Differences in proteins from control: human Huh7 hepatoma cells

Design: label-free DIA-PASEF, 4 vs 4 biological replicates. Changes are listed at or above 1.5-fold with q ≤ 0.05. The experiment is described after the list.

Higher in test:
* FTH1 [3.6×, 4/4 agree]
* SLC40A1 [3.3×, 4/4 agree]
* AREG [3.2×, 4/4 agree]
* FTL [3.1×, 4/4 agree]
* CXCR4 [2.6×, 4/4 agree]
* NCOA4 [2.5×, 4/4 agree]
* LRP10 [2.4×, 4/4 agree]
* GDF15 [2.3×, 4/4 agree]
* LAPTM4A [2.2×, 4/4 agree]
* LGR5 [2.2×, 4/4 agree]
* NDFIP1 [2.1×, 4/4 agree]
* NDFIP2 [2.1×, 4/4 agree]
* SERPINE1 [2×, 4/4 agree]
* TMEM59 [2×, 4/4 agree]
* ZBTB32 [2×, 4/4 agree]
* TNFRSF21 [2×, 4/4 agree]
* APP [2×, 4/4 agree]
* BTK [1.9×, 4/4 agree]
* LAPTM4B [1.9×, 4/4 agree]
* APLP2 [1.9×, 4/4 agree]
* ITM2C [1.9×, 4/4 agree]
* LECT2 [1.9×, 4/4 agree]
* NRP2 [1.9×, 4/4 agree]
* ARRDC3 [1.8×, 4/4 agree]
* BGN [1.8×, 4/4 agree]
* CLEC3B [1.8×, 4/4 agree]
* ITM2B [1.8×, 4/4 agree]
* NTS [1.8×, 4/4 agree]
* TNFRSF10B [1.8×, 4/4 agree]
* TMEM127 [1.7×, 4/4 agree]
* TGFBR2 [1.7×, 4/4 agree]
* GJA1 [1.7×, 4/4 agree]
* SYT11 [1.7×, 4/4 agree]
* CMTM3 [1.7×, 4/4 agree]
* UBL3 [1.7×, 4/4 agree]
* SPP1 [1.7×, 4/4 agree]
* PTGDR2 [1.7×, 4/4 agree]
* LRIG3 [1.7×, 4/4 agree]
* IL32 [1.7×, 4/4 agree]
* TMEM248 [1.7×, 4/4 agree]
* FGF19 [1.7×, 4/4 agree]
* RNF19A [1.7×, 4/4 agree]
* HGFAC [1.7×, 4/4 agree]
* SDC4 [1.7×, 4/4 agree]
* ZNRF3 [1.7×, 4/4 agree]
* CLDN12 [1.6×, 4/4 agree]
* IFITM3 [1.6×, 4/4 agree]
* SQSTM1 [1.6×, 4/4 agree]
* TGFBR3 [1.6×, 4/4 agree]
* MANSC1 [1.6×, 4/4 agree]
* SLC7A11 [1.6×, 4/4 agree]
* SPRY1 [1.6×, 4/4 agree]
* LTBP1 [1.6×, 4/4 agree]
* USP35 [1.6×, 4/4 agree]
* BMPR1A [1.6×, 4/4 agree]
* SLC43A2 [1.6×, 4/4 agree]
* IFNGR1 [1.6×, 4/4 agree]
* EVA1B [1.6×, 4/4 agree]
* FGFR4 [1.6×, 4/4 agree]
* LRRN1 [1.6×, 4/4 agree]
* PLEKHB2 [1.5×, 4/4 agree]
* OSMR [1.5×, 4/4 agree]
* JUNB [1.5×, 4/4 agree]
* MFGE8 [1.5×, 4/4 agree]
* UGCG [1.5×, 4/4 agree]
* TNFRSF10D [1.5×, 4/4 agree]
* IL10RB [1.5×, 4/4 agree]
* FOSL1 [1.5×, 4/4 agree]

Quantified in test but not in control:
* ADGRG1 [4/4 replicates]
* TMEM200B [4/4 replicates]
* PLA2G4C [4/4 replicates]
* BHLHE41 [4/4 replicates]
* TSPAN33 [4/4 replicates]

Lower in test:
* DGKK [2.4×, 4/4 agree]
* IREB2 [2.4×, 4/4 agree]
* SCGB1A1 [1.9×, 4/4 agree]
* CRYBG1 [1.9×, 4/4 agree]
* TBX2 [1.8×, 4/4 agree]
* UNC5B [1.8×, 4/4 agree]
* ID1 [1.6×, 4/4 agree]
* SKI [1.6×, 4/4 agree]
* HSPA6 [1.5×, 4/4 agree]

The two groups: 1 mM FAC vs untreated. Huh7 human hepatoma cells were given 1 mM ferric ammonium citrate (FAC), a soluble iron salt, for 24 hours and compared with untreated cells. Cells normally respond to iron excess by raising the iron-storage protein ferritin and the exporter ferroportin, and by degrading iron-regulatory protein 2 (IREB2), which otherwise blocks ferritin and ferroportin translation. The ferritinophagy receptor NCOA4 is usually degraded when iron is plentiful, yet here it increases.

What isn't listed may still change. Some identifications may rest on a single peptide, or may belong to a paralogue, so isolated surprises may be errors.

Ferritin heavy and light chains and ferroportin rise while IREB2 falls, the canonical iron-responsive-element response. NCOA4, which delivers ferritin to lysosomes for degradation, also increases, as do several lysosomal membrane proteins such as LAPTM4A and LAPTM4B.